Yersinia pestis zwf – Glucose-6-phosphate 1-dehydrogenase [A0A3N4B0Z4]

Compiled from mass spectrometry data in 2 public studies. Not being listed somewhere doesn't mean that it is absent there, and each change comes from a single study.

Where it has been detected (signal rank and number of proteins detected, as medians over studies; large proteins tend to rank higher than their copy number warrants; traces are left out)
cultured cells [#370 of 1600 (1 study)]
flea proventriculus (Yersinia pestis with Xenopsylla cheopis) [#820 of 1300 (1 study)]

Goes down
hdfR deletion vs wild type, grown at 37 °C — Yersinia pestis KIM10+ grown in LB broth at 37 °C to mid-exponential phase — 1.7× (n=5)